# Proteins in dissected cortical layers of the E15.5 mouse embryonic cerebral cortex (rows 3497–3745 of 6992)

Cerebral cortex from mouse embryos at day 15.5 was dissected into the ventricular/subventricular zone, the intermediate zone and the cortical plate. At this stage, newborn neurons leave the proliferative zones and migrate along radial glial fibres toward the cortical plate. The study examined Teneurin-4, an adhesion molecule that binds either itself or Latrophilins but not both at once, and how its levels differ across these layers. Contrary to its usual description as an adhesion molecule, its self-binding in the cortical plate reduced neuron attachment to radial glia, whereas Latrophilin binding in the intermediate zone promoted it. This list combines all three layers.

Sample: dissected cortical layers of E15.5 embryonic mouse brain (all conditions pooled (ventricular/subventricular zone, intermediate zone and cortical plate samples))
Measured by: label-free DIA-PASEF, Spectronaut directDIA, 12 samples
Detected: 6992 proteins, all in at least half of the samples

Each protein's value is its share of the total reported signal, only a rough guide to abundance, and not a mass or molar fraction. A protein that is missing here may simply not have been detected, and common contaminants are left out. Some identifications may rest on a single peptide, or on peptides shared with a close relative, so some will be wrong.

| Gene | Description | Amount (ppm) | Seen in |
| --- | --- | --- | --- |
| Pik3r2 | Phosphatidylinositol 3-kinase regulatory subunit beta | 28 | 12/12 |
| Exosc5 | Exosome complex component RRP46 | 28 | 12/12 |
| Stag1 | Cohesin subunit SA-1 | 28 | 12/12 |
| Akap1 | A-kinase anchor protein 1, mitochondrial | 28 | 12/12 |
| Ap3b1 | AP-3 complex subunit beta-1 | 28 | 12/12 |
| Vps39 | Vam6/Vps39-like protein | 28 | 12/12 |
| Dimt1 | Dimethyladenosine transferase | 28 | 12/12 |
| Ints7 | Integrator complex subunit 7 | 28 | 12/12 |
| Man1a2 | Mannosyl-oligosaccharide 1,2-alpha-mannosidase IB | 28 | 12/12 |
| Glul | Glutamine synthetase | 28 | 12/12 |
| Wapl | Wings apart-like protein homolog | 28 | 12/12 |
| Clstn1 | Calsyntenin-1 | 28 | 12/12 |
| Arhgap21 | Rho GTPase-activating protein 21 | 28 | 12/12 |
| Med17 | Mediator of RNA polymerase II transcription subunit 17 | 28 | 12/12 |
| Reps1 | RalBP1-associated Eps domain-containing protein 1 | 28 | 12/12 |
| Rpp40 | Ribonuclease P protein subunit p40 | 28 | 12/12 |
| Bop1 | Ribosome biogenesis protein BOP1 | 28 | 12/12 |
| Gmds | GDP-mannose 4,6 dehydratase | 28 | 12/12 |
| Scaper | S phase cyclin A-associated protein in the ER | 28 | 12/12 |
| Dpp8 | Dipeptidyl peptidase 8 | 28 | 12/12 |
| Syvn1 | E3 ubiquitin-protein ligase synoviolin | 28 | 12/12 |
| Man2a1 | Alpha-mannosidase 2 | 28 | 10/12 |
| Retreg2 | Reticulophagy regulator 2 | 28 | 12/12 |
| Slc25a24 | Mitochondrial adenyl nucleotide antiporter SLC25A24 | 28 | 12/12 |
| Trim3 | Tripartite motif-containing protein 3 | 28 | 12/12 |
| Cox17 | Cytochrome c oxidase copper chaperone | 28 | 12/12 |
| Smim20 | Small integral membrane protein 20 | 28 | 12/12 |
| Clptm1 | Putative lipid scramblase CLPTM1 | 28 | 12/12 |
| Psen1 | Presenilin-1 | 28 | 12/12 |
| Ric8b | Chaperone Ric-8B | 28 | 12/12 |
| Pnpo | Pyridoxine-5'-phosphate oxidase | 28 | 12/12 |
| Tut4 | Terminal uridylyltransferase 4 | 28 | 12/12 |
| Sh3glb2 | Endophilin-B2 | 28 | 12/12 |
| Ctif | CBP80/20-dependent translation initiation factor | 28 | 12/12 |
| Gmip | GEM-interacting protein | 28 | 12/12 |
| Fiz1 | Flt3-interacting zinc finger protein 1 | 28 | 12/12 |
| Derl1 | Derlin-1 | 28 | 12/12 |
| Atp1b2 | Sodium/potassium-transporting ATPase subunit beta-2 | 28 | 12/12 |
| IntS13 | Integrator complex subunit 13 | 28 | 12/12 |
| Kat5 | Histone acetyltransferase KAT5 | 28 | 12/12 |
| Kiaa1549 | UPF0606 protein KIAA1549 | 28 | 12/12 |
| Nlgn2 | Neuroligin-2 | 28 | 12/12 |
| Atg5 | Autophagy protein 5 | 28 | 12/12 |
| S100a11 | Protein S100-A11 | 28 | 12/12 |
| Gaa | Lysosomal alpha-glucosidase | 28 | 12/12 |
| Mrpl17 | Large ribosomal subunit protein bL17m | 28 | 12/12 |
| Mtmr7 | Phosphatidylinositol-3-phosphate phosphatase MTMR7 | 28 | 12/12 |
| Kif13b | Kinesin family member 13B | 28 | 12/12 |
| Syap1 | Synapse-associated protein 1 | 28 | 12/12 |
| Ddx51 | ATP-dependent RNA helicase DDX51 | 28 | 12/12 |
| Bcs1l | Mitochondrial chaperone BCS1 | 28 | 12/12 |
| Itfg1 | T-cell immunomodulatory protein | 28 | 12/12 |
| Gid8 | Glucose-induced degradation protein 8 homolog | 28 | 12/12 |
| Ech1 | Delta(3,5)-Delta(2,4)-dienoyl-CoA isomerase, mitochondrial | 28 | 12/12 |
| Polr3c | DNA-directed RNA polymerase III subunit RPC3 | 28 | 12/12 |
| Yrdc | Threonylcarbamoyl-AMP synthase | 27 | 12/12 |
| Trappc1 | Trafficking protein particle complex subunit 1 | 27 | 12/12 |
| Tmem214 | Transmembrane protein 214 | 27 | 12/12 |
| Erf | ETS domain-containing transcription factor ERF | 27 | 11/12 |
| Cox20 | Cytochrome c oxidase assembly protein COX20, mitochondrial | 27 | 12/12 |
| Slc35b2 | Adenosine 3'-phospho 5'-phosphosulfate transporter 1 | 27 | 12/12 |
| Cdkn2aipnl | CDKN2AIP N-terminal-like protein | 27 | 12/12 |
| Meaf6 | Chromatin modification-related protein MEAF6 | 27 | 12/12 |
| Ppp1r2 | Protein phosphatase inhibitor 2 | 27 | 12/12 |
| Mmab | Corrinoid adenosyltransferase MMAB | 27 | 12/12 |
| Ptpn12 | Tyrosine-protein phosphatase non-receptor type 12 | 27 | 12/12 |
| Cep76 | Centrosomal protein of 76 kDa | 27 | 12/12 |
| Ankmy2 | Ankyrin repeat and MYND domain-containing protein 2 | 27 | 12/12 |
| Mrpl18 | Large ribosomal subunit protein uL18m | 27 | 12/12 |
| Rela | Transcription factor p65 | 27 | 12/12 |
| Ndufa11 | NADH dehydrogenase [ubiquinone] 1 alpha subcomplex subunit 11 | 27 | 12/12 |
| Ift25 | Intraflagellar transport protein 25 homolog | 27 | 12/12 |
| Tra2a | Transformer-2 protein homolog alpha | 27 | 12/12 |
| Nsmce2 | E3 SUMO-protein ligase NSE2 | 27 | 12/12 |
| Acot13 | Acyl-coenzyme A thioesterase 13 | 27 | 12/12 |
| Asap1 | Arf-GAP with SH3 domain, ANK repeat and PH domain-containing protein 1 | 27 | 12/12 |
| Meak7 | MTOR-associated protein MEAK7 | 27 | 12/12 |
| Naa30 | N-alpha-acetyltransferase 30 | 27 | 12/12 |
| Podxl2 | Podocalyxin-like protein 2 | 27 | 12/12 |
| Pdk1 | [Pyruvate dehydrogenase (acetyl-transferring)] kinase isozyme 1, mitochondrial | 27 | 12/12 |
| Znrd2 | Protein ZNRD2 | 27 | 12/12 |
| Tiam2 | Rho guanine nucleotide exchange factor TIAM2 | 27 | 12/12 |
| Parva | Alpha-parvin | 27 | 12/12 |
| Ttn | Titin | 27 | 12/12 |
| Tbc1d10a | TBC1 domain family member 10A | 27 | 12/12 |
| Hsd17b8 | (3R)-3-hydroxyacyl-CoA dehydrogenase | 27 | 12/12 |
| Celsr2 | Cadherin EGF LAG seven-pass G-type receptor 2 | 27 | 12/12 |
| Rabgap1l | Rab GTPase-activating protein 1-like | 27 | 12/12 |
| Zyg11b | Protein zyg-11 homolog B | 27 | 12/12 |
| Pcyt1a | Choline-phosphate cytidylyltransferase A | 27 | 12/12 |
| Araf | Serine/threonine-protein kinase A-Raf | 27 | 12/12 |
| Rnf181 | E3 ubiquitin-protein ligase RNF181 | 27 | 12/12 |
| Uprt | Uracil phosphoribosyltransferase homolog | 27 | 12/12 |
| Rcor3 | REST corepressor 3 | 27 | 12/12 |
| Fbln1 | Fibulin-1 | 27 | 12/12 |
| Cluh | Clustered mitochondria protein homolog | 27 | 12/12 |
| Cfap36 | Cilia- and flagella-associated protein 36 | 27 | 12/12 |
| Txnl4a | Thioredoxin-like protein 4A | 27 | 12/12 |
| Flot1 | Flotillin-1 | 27 | 12/12 |
| Gpt2 | Alanine aminotransferase 2 | 27 | 12/12 |
| Ubtd2 | Ubiquitin domain-containing protein 2 | 27 | 12/12 |
| Golga7 | Golgin subfamily A member 7 | 27 | 12/12 |
| Spryd4 | SPRY domain-containing protein 4 | 27 | 12/12 |
| Nubp2 | Cytosolic Fe-S cluster assembly factor NUBP2 | 27 | 12/12 |
| Tln2 | Talin-2 | 27 | 12/12 |
| Sirt5 | NAD-dependent protein deacylase sirtuin-5, mitochondrial | 27 | 12/12 |
| Hexim1 | Protein HEXIM1 | 27 | 12/12 |
| Atp2c1 | Calcium-transporting ATPase type 2C member 1 | 27 | 12/12 |
| Slk | STE20-like serine/threonine-protein kinase | 27 | 12/12 |
| Commd6 | COMM domain-containing protein 6 | 27 | 12/12 |
| Cdc42bpa | Serine/threonine-protein kinase MRCK alpha | 27 | 12/12 |
| Thoc7 | THO complex subunit 7 homolog | 27 | 12/12 |
| Tdrd3 | Tudor domain-containing protein 3 | 27 | 12/12 |
| 1110065P20Rik | RIKEN cDNA 1110065P20 gene | 27 | 12/12 |
| Usp8 | Ubiquitin carboxyl-terminal hydrolase 8 | 27 | 12/12 |
| D17h6s53e | Uncharacterized protein C6orf47 homolog | 27 | 12/12 |
| Tmem177 | Transmembrane protein 177 | 27 | 12/12 |
| Psap | Prosaposin | 27 | 12/12 |
| Lsamp | Limbic system-associated membrane protein | 27 | 12/12 |
| Ascc3 | Activating signal cointegrator 1 complex subunit 3 | 27 | 12/12 |
| Rfx3 | Transcription factor RFX3 | 27 | 12/12 |
| Colgalt1 | Procollagen galactosyltransferase 1 | 27 | 12/12 |
| Kif4 | Chromosome-associated kinesin KIF4 | 27 | 12/12 |
| Slc27a3 | Long-chain fatty acid transport protein 3 | 27 | 12/12 |
| Mpc1 | Mitochondrial pyruvate carrier 1 | 27 | 12/12 |
| Cnnm3 | Metal transporter CNNM3 | 27 | 12/12 |
| Ipo13 | Importin-13 | 27 | 12/12 |
| Jagn1 | Protein jagunal homolog 1 | 27 | 12/12 |
| Pnn | Pinin | 27 | 12/12 |
| Sars2 | Serine--tRNA ligase, mitochondrial | 27 | 12/12 |
| Slc25a17 | Peroxisomal membrane protein PMP34 | 26 | 12/12 |
| Bcl9l | B-cell CLL/lymphoma 9-like protein | 26 | 12/12 |
| Pogz | Pogo transposable element with ZNF domain | 26 | 12/12 |
| Mtfr1l | Mitochondrial fission regulator 1-like | 26 | 12/12 |
| Gse1 | Genetic suppressor element 1 | 26 | 12/12 |
| Exosc2 | Exosome complex component RRP4 | 26 | 12/12 |
| Mrpl16 | Large ribosomal subunit protein uL16m | 26 | 12/12 |
| Pnisr | Arginine/serine-rich protein PNISR | 26 | 12/12 |
| Fat3 | Protocadherin Fat 3 | 26 | 12/12 |
| Bicd2 | Protein bicaudal D homolog 2 | 26 | 12/12 |
| Mrps28 | Small ribosomal subunit protein bS1m | 26 | 12/12 |
| Cacnb3 | Voltage-dependent L-type calcium channel subunit beta-3 | 26 | 12/12 |
| Pex3 | Peroxisomal biogenesis factor 3 | 26 | 12/12 |
| Naga | Alpha-N-acetylgalactosaminidase | 26 | 12/12 |
| Wac | WW domain-containing adapter protein with coiled-coil | 26 | 12/12 |
| Tcaf1 | TRPM8 channel-associated factor 1 | 26 | 12/12 |
| Skic3 | Superkiller complex protein 3 | 26 | 12/12 |
| Trim46 | Tripartite motif-containing protein 46 | 26 | 12/12 |
| Clcn6 | H(+)/Cl(-) exchange transporter 6 | 26 | 12/12 |
| Znrf2 | E3 ubiquitin-protein ligase ZNRF2 | 26 | 12/12 |
| Mocs3 | Adenylyltransferase and sulfurtransferase MOCS3 | 26 | 12/12 |
| PcgF3 | Polycomb group RING finger protein 3 | 26 | 12/12 |
| Eef1akmt1 | EEF1A lysine methyltransferase 1 | 26 | 12/12 |
| Pacsin3 | Protein kinase C and casein kinase II substrate protein 3 | 26 | 12/12 |
| Zc3h13 | Zinc finger CCCH domain-containing protein 13 | 26 | 12/12 |
| Apip | Methylthioribulose-1-phosphate dehydratase | 26 | 12/12 |
| Nefl | Neurofilament light polypeptide | 26 | 12/12 |
| Pdcd2 | Programmed cell death protein 2 | 26 | 12/12 |
| Pi4kb | Phosphatidylinositol 4-kinase beta | 26 | 12/12 |
| Wdr13 | WD repeat-containing protein 13 | 26 | 12/12 |
| Pak4 | Serine/threonine-protein kinase PAK 4 | 26 | 12/12 |
| Lpcat3 | Lysophospholipid acyltransferase 5 | 26 | 12/12 |
| Smpd2 | Sphingomyelin phosphodiesterase 2 | 26 | 12/12 |
| Aldh16a1 | Aldehyde dehydrogenase family 16 member A1 | 26 | 12/12 |
| Dhrs7b | Dehydrogenase/reductase SDR family member 7B | 26 | 12/12 |
| Npl | N-acetylneuraminate lyase | 26 | 12/12 |
| Chmp2a | Charged multivesicular body protein 2a | 26 | 12/12 |
| Pxk | PX domain-containing protein kinase-like protein | 26 | 12/12 |
| Ube2b | Ubiquitin-conjugating enzyme E2 B | 26 | 12/12 |
| Mrps35 | Small ribosomal subunit protein mS35 | 26 | 12/12 |
| Tango2 | Transport and Golgi organization 2 homolog | 26 | 12/12 |
| Apaf1 | Apoptotic protease-activating factor 1 | 26 | 12/12 |
| Mlh1 | DNA mismatch repair protein Mlh1 | 26 | 12/12 |
| Hid1 | Protein HID1 | 26 | 12/12 |
| Erg28 | Ergosterol biosynthetic protein 28 homolog | 26 | 12/12 |
| Tp53bp2 | Apoptosis-stimulating of p53 protein 2 | 26 | 12/12 |
| Nsd1 | Histone-lysine N-methyltransferase, H3 lysine-36 specific | 26 | 12/12 |
| Hars2 | Histidine--tRNA ligase, mitochondrial | 26 | 12/12 |
| Ttc9b | Tetratricopeptide repeat protein 9B | 26 | 12/12 |
| Fbxo6 | F-box only protein 6 | 26 | 12/12 |
| Apoe | Apolipoprotein E | 26 | 12/12 |
| Acot9 | Acyl-coenzyme A thioesterase 9, mitochondrial | 26 | 12/12 |
| Rab8b | Ras-related protein Rab-8B | 26 | 12/12 |
| Elp4 | Elongator complex protein 4 | 26 | 12/12 |
| Mad2l1bp | MAD2L1-binding protein | 26 | 12/12 |
| Gnpda1 | Glucosamine-6-phosphate deaminase 1 | 26 | 12/12 |
| Slc12a7 | Solute carrier family 12 member 7 | 26 | 12/12 |
| Pla2g15 | Lysosomal phospholipase A and acyltransferase | 26 | 12/12 |
| Fbxl12 | F-box/LRR-repeat protein 12 | 26 | 12/12 |
| Ndrg4 | Protein NDRG4 | 26 | 12/12 |
| Rbm15b | Putative RNA-binding protein 15B | 26 | 12/12 |
| Thoc5 | THO complex subunit 5 homolog | 26 | 12/12 |
| Numb | Protein numb homolog | 26 | 12/12 |
| Celsr1 | Cadherin EGF LAG seven-pass G-type receptor 1 | 26 | 12/12 |
| Abcd2 | ATP-binding cassette sub-family D member 2 | 26 | 12/12 |
| Prkra | Interferon-inducible double-stranded RNA-dependent protein kinase activator A | 26 | 12/12 |
| Plcl2 | Inactive phospholipase C-like protein 2 | 26 | 12/12 |
| Ccser1 | Serine-rich coiled-coil domain-containing protein 1 | 26 | 12/12 |
| Med27 | Mediator of RNA polymerase II transcription subunit 27 | 26 | 12/12 |
| Gpatch11 | G patch domain-containing protein 11 | 26 | 12/12 |
| Slc12a9 | Solute carrier family 12 member 9 | 25 | 12/12 |
| Inpp5k | Inositol polyphosphate 5-phosphatase K | 25 | 12/12 |
| Hs1bp3 | HCLS1-binding protein 3 | 25 | 12/12 |
| Gng7 | Guanine nucleotide-binding protein G(I)/G(S)/G(O) subunit gamma-7 | 25 | 12/12 |
| Ddx47 | Probable ATP-dependent RNA helicase DDX47 | 25 | 12/12 |
| Tnr | Tenascin-R | 25 | 12/12 |
| Ybx3 | Y-box-binding protein 3 | 25 | 12/12 |
| Golga5 | Golgin subfamily A member 5 | 25 | 12/12 |
| Hectd3 | E3 ubiquitin-protein ligase HECTD3 | 25 | 12/12 |
| Crat | Carnitine O-acetyltransferase | 25 | 12/12 |
| Foxk2 | Forkhead box protein K2 | 25 | 12/12 |
| Ccnk | Cyclin-K | 25 | 12/12 |
| Mfn2 | Mitofusin-2 | 25 | 12/12 |
| Dnajc5 | DnaJ homolog subfamily C member 5 | 25 | 12/12 |
| Prkci | Protein kinase C iota type | 25 | 12/12 |
| Cdc42se2 | CDC42 small effector protein 2 | 25 | 12/12 |
| Vma22 | Vacuolar ATPase assembly protein VMA22 | 25 | 12/12 |
| Tle1 | Transducin-like enhancer protein 1 | 25 | 12/12 |
| Wdr7 | WD repeat-containing protein 7 | 25 | 12/12 |
| Polr1d | DNA-directed RNA polymerases I and III subunit RPAC2 | 25 | 12/12 |
| Tmem205 | Transmembrane protein 205 | 25 | 12/12 |
| Senp1 | Sentrin-specific protease 1 | 25 | 12/12 |
| Tmem109 | Voltage-gated monoatomic cation channel TMEM109 | 25 | 12/12 |
| Ssrp1 | FACT complex subunit SSRP1 | 25 | 12/12 |
| Edc3 | Enhancer of mRNA-decapping protein 3 | 25 | 12/12 |
| Adam10 | Disintegrin and metalloproteinase domain-containing protein 10 | 25 | 12/12 |
| Tox4 | TOX high mobility group box family member 4 | 25 | 12/12 |
| Rmdn1 | Regulator of microtubule dynamics protein 1 | 25 | 12/12 |
| Olfml1 | Olfactomedin-like 1 | 25 | 12/12 |
| Timm29 | Mitochondrial import inner membrane translocase subunit Tim29 | 25 | 12/12 |
| Sez6 | Seizure protein 6 | 25 | 12/12 |
| Klhl9 | Kelch-like protein 9 | 25 | 12/12 |
| Rnf121 | E3 ubiquitin ligase Rnf121 | 25 | 12/12 |
| Rfk | Riboflavin kinase | 25 | 12/12 |
| Mettl9 | Protein-L-histidine N-pros-methyltransferase | 25 | 12/12 |
| Snap23 | Synaptosomal-associated protein 23 | 25 | 12/12 |
| Ralb | Ras-related protein Ral-B | 25 | 12/12 |
| Trim56 | E3 ubiquitin-protein ligase TRIM56 | 25 | 12/12 |
| Asap2 | Arf-GAP with SH3 domain, ANK repeat and PH domain-containing protein 2 | 25 | 12/12 |
| Psd | PH and SEC7 domain-containing protein 1 | 25 | 12/12 |
| Vps18 | Vacuolar protein sorting-associated protein 18 homolog | 25 | 12/12 |
| Fam110a | Protein FAM110A | 25 | 12/12 |
| Dpp9 | Dipeptidyl peptidase 9 | 25 | 12/12 |
| Usp48 | Ubiquitin carboxyl-terminal hydrolase 48 | 25 | 12/12 |
| Mgat5b | Alpha-1,6-mannosylglycoprotein 6-beta-N-acetylglucosaminyltransferase B | 25 | 12/12 |
| Supt16h | FACT complex subunit SPT16 | 25 | 12/12 |
| Kirrel3 | Kin of IRRE-like protein 3 | 25 | 12/12 |
| Hexb | Beta-hexosaminidase subunit beta | 25 | 12/12 |
| Kdm4b | Lysine-specific demethylase 4B | 25 | 12/12 |